== SEC63 SEC63 homolog, protein translocation regulator, Bos taurus [E1B7B1] ==

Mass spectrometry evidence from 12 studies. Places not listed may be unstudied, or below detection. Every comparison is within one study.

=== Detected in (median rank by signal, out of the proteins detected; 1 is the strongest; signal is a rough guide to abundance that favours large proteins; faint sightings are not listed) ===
- 4-6 cell embryo; rank 830 of 1600 (1 study)
- blastocyst; rank 990 of 2200 (2 studies, 760 to 1200)
- myoblasts; rank 1500 of 4800 (1 study)
- 8-12 cell embryo; rank 870 of 1600 (1 study)
- embryo; rank 1000 of 1700 (1 study)
- MDBK cells; rank 1500 of 3100 (1 study)
- granulosa cells; rank 1700 of 4100 (1 study)
- arcuate nucleus; rank 1800 of 4300 (1 study)
- anterior pituitary; rank 1700 of 3800 (1 study)
- testis; rank 1900 of 4400 (1 study)
- MDBK cells (Bos taurus with Caprine alphaherpesvirus 1); rank 1600 of 3100 (1 study)
- cumulus cells; rank 1400 of 2100 (1 study)
- kidney; rank 2300 of 5200 (1 study)
- rumen epithelium; rank 2100 of 3000 (1 study)